ppk15 (Serine/threonine-protein kinase ppk15), Schizosaccharomyces pombe

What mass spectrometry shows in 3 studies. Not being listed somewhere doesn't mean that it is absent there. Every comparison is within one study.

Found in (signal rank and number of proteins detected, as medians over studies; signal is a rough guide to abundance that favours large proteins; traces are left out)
* cultured cells — #1400 of 3600 (1 study)

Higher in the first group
* fission yeast p41-nmt1:slp1 cells grown in EMM | thiamine (4 h, slp1 repression) vs 0 h | 1.7× (n=4)
* fission yeast p41-nmt1:slp1 cells grown in EMM | thiamine (5 h, slp1 repression) vs 0 h | 2.5× (n=4)
* fission yeast p41-nmt1:slp1 cells grown in EMM | thiamine (6 h, slp1 repression) vs 0 h | 2.1× (n=4)
* Schizosaccharomyces pombe whole-cell lysates | phosphate-free medium for 4 h vs before starvation | 1.5×
* Schizosaccharomyces pombe whole-cell lysates | phosphate-free medium for 8 h vs before starvation | 2.1×
* Schizosaccharomyces pombe whole-cell lysates | phosphate-free medium for 12 h vs before starvation | 2.3×
* Schizosaccharomyces pombe whole-cell lysates | phosphate-free medium for 24 h vs before starvation | 2.5×